== orf19.4123 – THO complex subunit 2, Candida albicans [A0A1D8PH99] ==

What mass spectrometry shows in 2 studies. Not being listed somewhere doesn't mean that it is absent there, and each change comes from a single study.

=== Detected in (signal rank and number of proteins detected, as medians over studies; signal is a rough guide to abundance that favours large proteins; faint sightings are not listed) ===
  cultured cells	rank 1700 of 3300 (1 study)
  bone marrow-derived macrophages (Mus musculus with Candida albicans)	rank 5700 of 9300 (1 study)

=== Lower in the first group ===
  Candida albicans SC5314 cells | YNB-NAG vs YNB minimal medium | 2.2x (n=4)
  Candida albicans SC5314 cells | Lee medium vs YNB minimal medium | 4.2x (n=4)
  Candida albicans SC5314 cells | Spider medium vs YNB minimal medium | 2.6x (n=4)